## Candida albicans PIN3 (Pin3p)

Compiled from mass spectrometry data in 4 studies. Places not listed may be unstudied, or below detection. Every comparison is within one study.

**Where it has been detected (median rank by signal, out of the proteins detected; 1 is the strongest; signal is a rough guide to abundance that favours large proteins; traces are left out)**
• cultured cells [no. 1100 of 3600 (3 studies, 1100 to 1200)]
• bone marrow-derived macrophages (Mus musculus with Candida albicans) [no. 2200 of 9300 (1 study)]

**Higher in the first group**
• YNB-NAG vs YNB minimal medium — Candida albicans SC5314 cells — 1.9× (n=4)
• Lee medium vs YNB minimal medium — Candida albicans SC5314 cells — 5.6× (n=4)
• Spider medium vs YNB minimal medium — Candida albicans SC5314 cells — 2× (n=4)